Amuc_2137 (Nitroreductase), Akkermansia muciniphila

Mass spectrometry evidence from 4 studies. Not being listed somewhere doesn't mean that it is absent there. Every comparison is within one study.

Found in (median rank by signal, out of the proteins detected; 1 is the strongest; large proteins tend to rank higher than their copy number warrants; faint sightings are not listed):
  cultured cells — rank 270 of 950 (2 studies, 82 to 460)
  feces (Mus musculus with Bacteroides caecimuris with Akkermansia muciniphila) — rank 2100 of 3900 (1 study)

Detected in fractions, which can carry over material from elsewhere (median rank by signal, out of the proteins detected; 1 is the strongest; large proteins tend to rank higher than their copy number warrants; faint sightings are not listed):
  cultured cells, EV-free supernatant — rank 95 of 1000 (1 study)

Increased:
  added Akkermansia muciniphila vs Bacteroides caecimuris alone, in control mice, in feces of gnotobiotic mice colonized with Bacteroides caecimuris: quantified only in wild type, +Akkermansia (n=6)

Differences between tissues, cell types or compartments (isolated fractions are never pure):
  extracellular vesicles vs EV-free supernatant, in secreted fractions of Akkermansia muciniphila culture medium: 1600× lower (n=3)